## CTHT_0028160 (Serine/threonine-protein phosphatase), Chaetomium thermophilum

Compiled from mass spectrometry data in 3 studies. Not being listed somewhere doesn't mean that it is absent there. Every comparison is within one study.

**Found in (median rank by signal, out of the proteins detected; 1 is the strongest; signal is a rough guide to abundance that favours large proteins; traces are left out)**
cultured cells: #670 of 5000 (1 study)
mycelium: #1400 of 3700 (1 study)

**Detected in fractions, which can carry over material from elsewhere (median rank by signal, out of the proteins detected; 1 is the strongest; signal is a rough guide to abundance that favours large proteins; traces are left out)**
cultured cells, high-molecular-weight SEC fractions: #420 of 3000 (1 study)